**rpsD (Small ribosomal subunit protein uS4), Bacillus subtilis**

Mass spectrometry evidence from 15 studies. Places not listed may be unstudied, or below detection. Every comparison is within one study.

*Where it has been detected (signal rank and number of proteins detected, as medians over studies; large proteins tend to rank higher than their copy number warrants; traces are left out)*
* pellicle biofilm | rank 30 of 2500 (1 study)
* cultured cells | rank 51 of 1600 (9 studies, middle half 28 to 78)
* spores | rank 120 of 1500 (2 studies, 110 to 130)
* spores and germinating cells | rank 530 of 1500 (1 study)

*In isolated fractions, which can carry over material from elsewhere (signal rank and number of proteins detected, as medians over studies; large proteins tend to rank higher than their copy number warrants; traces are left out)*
* cultured cells, cytosol | rank 36 of 930 (2 studies, 33 to 39)
* cultured cells, soluble fraction | rank 68 of 1700 (1 study)

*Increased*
* Bacillus subtilis cultures grown in LB medium at 37 °C; ymcA deletion vs wild type, before heat shock: 4.3x (n=3)

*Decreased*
* Bacillus subtilis PY79 wild-type cells; 3% ethanol (60 min) vs untreated: 2x (n=3)
* Bacillus subtilis PY79 cells with clean deletion of rsbRA-rsbS and all other stressosome components; 3% ethanol (60 min) vs untreated, in stressosome deletion strain: 2x (n=3)
* Bacillus subtilis PY79 cells with stop codons in rsbRA and rsbS and deletion of other stressosome components; 3% ethanol (60 min) vs untreated, in rsbRA/rsbS stop-codon strain: 1.8x (n=3)
* Bacillus subtilis cultures grown in LB medium at 37 °C; 60 min at 54 °C vs before heat shock, ymcA deletion: 1.7x (n=3)
* Bacillus subtilis 168 cells grown in LB; transition phase vs late exponential phase, wild type: 2.4x (n=4)
* Bacillus subtilis 168 cells grown in LB; transition phase vs late exponential phase, ymcA deletion: 1.5x (n=4)
* pellicle biofilm of Bacillus subtilis NCIB 3610; 32 h vs 8 h of biofilm growth: 1.5x (n=3)